Syndecan (SDC2) in Equus caballus

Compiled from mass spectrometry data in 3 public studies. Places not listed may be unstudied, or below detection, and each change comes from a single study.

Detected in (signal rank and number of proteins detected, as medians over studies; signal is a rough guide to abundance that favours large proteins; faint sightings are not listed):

superficial digital flexor tendon  no. 1100 of 4600 (1 study)
deep digital flexor tendon  no. 1100 of 3900 (1 study)
common digital extensor tendon  no. 1600 of 3800 (1 study)
articular cartilage  no. 1900 of 3000 (1 study)
right atrium  no. 3300 of 4800 (1 study)

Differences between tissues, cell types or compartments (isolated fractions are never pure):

Equus caballus; deep digital flexor tendon vs common digital extensor tendon: 1.8-fold higher (n=19)
Equus caballus; superficial digital flexor tendon vs common digital extensor tendon: 1.6-fold higher (n=19)